Heterogeneous nuclear ribonucleoprotein M (hnrnpm), Danio rerio

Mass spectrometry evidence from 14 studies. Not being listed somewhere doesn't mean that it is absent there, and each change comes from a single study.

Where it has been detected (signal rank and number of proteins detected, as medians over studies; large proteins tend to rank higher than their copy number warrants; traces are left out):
  PAC2 cells — rank 120 of 6400 (1 study)
  larva — rank 200 of 1300 (1 study)
  embryo — rank 320 of 1500 (3 studies, 220 to 630)
  endothelial cells — rank 400 of 2000 (1 study)
  atrium — rank 740 of 5300 (1 study)
  testis — rank 340 of 1100 (1 study)
  ventricle — rank 920 of 5000 (1 study)
  larval trunk — rank 1100 of 5700 (1 study)
  liver — rank 1100 of 5200 (1 study)
  eye — rank 900 of 2700 (1 study)
  gastrointestinal tract — rank 1000 of 1700 (1 study)
  sperm — rank 2300 of 4700 (1 study)

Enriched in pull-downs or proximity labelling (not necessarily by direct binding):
  AHA-labeled (4 mM, 48 h) vs unlabeled control [BONCAT (DBCO-agarose click) pull-downs from whole zebrafish larvae]: 4.2-fold (n=3)